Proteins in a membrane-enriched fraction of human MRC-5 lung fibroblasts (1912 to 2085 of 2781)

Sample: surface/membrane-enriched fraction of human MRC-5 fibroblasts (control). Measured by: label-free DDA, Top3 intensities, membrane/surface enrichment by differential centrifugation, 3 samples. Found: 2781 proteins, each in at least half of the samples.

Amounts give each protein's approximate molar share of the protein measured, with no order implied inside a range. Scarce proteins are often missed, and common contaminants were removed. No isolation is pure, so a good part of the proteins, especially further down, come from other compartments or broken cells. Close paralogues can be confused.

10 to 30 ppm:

  ABHD17A
  ADD3
  ALG9
  AP1S2
  ARHGEF1
  ARHGEF6
  ARHGEF7
  ARID4B
  ATAD3B
  ATP11A
  ATXN2L
  BAG2
  BLOC1S1
  C12orf57
  CADM3
  CAVIN4
  CHCHD2/CHCHD2P9
  CHMP1A
  COL14A1
  COPE
  COPG2
  CRELD1
  CROCC
  CSTF3
  CUL4A
  CUL4B
  DECR1
  DEK
  DNAJB1
  DOCK10
  DYNLL2
  DYNLRB1/DYNLRB2
  DYNLT1
  EFR3A
  EIF1AX
  EIF2AK4
  EIF2B4
  EIF4E
  EMC6
  EPHB4
  EPS15
  ERG28
  ETF1
  EXOC2
  EXOC5
  EXOC8
  EXOSC6
  EXT2
  FAM162A
  FAM171A1
  FAM20B
  FAM234A
  FGFR4
  FIS1
  FTSJ3
  G6PD
  GABARAP/GABARAPL1
  GART
  GDE1
  GGH
  GLB1
  GLCE
  GLIPR1
  GPSM2
  GTF2I
  GYG1
  HDAC2
  HERPUD1
  HNRNPA0
  IGFBP5
  IPO9
  LARP1
  LDAH
  LIMA1
  LIMS1
  LPCAT3
  LRP6
  LTBP1
  LYZ
  MCM6
  MGST2
  MIB1
  MOSPD1
  MRPL15
  MRPL47
  MYO18A
  NAT10
  NAV1
  NCAPD2
  NCBP1
  NCS1
  NDRG1
  NDUFB11
  NPR2
  OLA1
  OSBP
  OXA1L
  P3H3
  PACSIN2
  PAG1
  PDCD10
  PDE4D
  PES1
  PGD
  PHLDB1
  PLBD2
  PLD1
  PMVK
  PNN
  PPP1R12A
  PRDX4
  PRRC1
  PSMA5
  PSMB2
  PSMB3
  PSMD14
  PTPN14
  RBM14
  RBMS2
  RETREG2
  RHBDD1
  RIPOR1
  ROCK2
  RPL7L1
  SART3
  SCO1
  SDF4
  SEC16A
  SEC22A
  SEC24A
  SELENOF
  SELENOT
  SENP3
  SF3B6
  SFT2D2
  SHISA2
  SLC16A7
  SLC27A1
  SLC2A6
  SLC35A4
  SLC5A3
  SMC1A
  SNU13
  SNX2
  SNX6
  SPTAN1
  SRRT
  SRSF6
  SRSF7
  STAM
  STARD3NL
  STIM1
  SUN1
  TACC1
  TBK1
  TCF25
  THADA
  THOC1
  TIMM13
  TIMP2
  TMEM50A
  TRAF2
  TRIP11
  TRIQK
  TSPAN14
  TUBAL3
  TYK2
  U2SURP
  UBE2D3/UBE2D2
  UBE2M
  USP9X
  VMA12
  VPS29
  VPS45